== Gallus gallus SMC2 – Structural maintenance of chromosomes protein 2 ==

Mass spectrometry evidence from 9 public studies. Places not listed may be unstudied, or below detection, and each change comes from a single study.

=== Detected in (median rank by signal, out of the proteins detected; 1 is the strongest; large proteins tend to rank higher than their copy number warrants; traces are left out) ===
* bursa of Fabricius (Gallus gallus with Reticuloendotheliosis virus) [rank 50 of 5600 (1 study)]
* DT40 cells [rank 360 of 5100 (2 studies, 340 to 370)]
* midbrain [rank 500 of 5800 (1 study)]
* embryonic fibroblasts [rank 730 of 2300 (1 study)]
* chondrogenic micromass culture [rank 1400 of 5900 (1 study)]
* DF-1 cells (Gallus gallus with Infectious bursal disease virus) [rank 1000 of 2900 (1 study)]
* DF-1 cells [rank 1000 of 2800 (1 study)]
* brain [rank 4000 of 6300 (1 study)]

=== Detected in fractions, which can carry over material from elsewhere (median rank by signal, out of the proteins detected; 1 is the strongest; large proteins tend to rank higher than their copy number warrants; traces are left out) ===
* cultured cells, chromosome scaffold [rank 9 of 99 (1 study)]
* DT40 cells, chromatin [rank 760 of 4200 (1 study)]

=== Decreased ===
* chondrogenic micromass cultures from chicken embryonic limb bud chondroprogenitor cells; day 15 vs day 1 of chondrogenic culture: 5.4x (n=3)
* chondrogenic micromass cultures from chicken embryonic limb bud chondroprogenitor cells; day 6 vs day 1 of chondrogenic culture: 2.6x (n=3)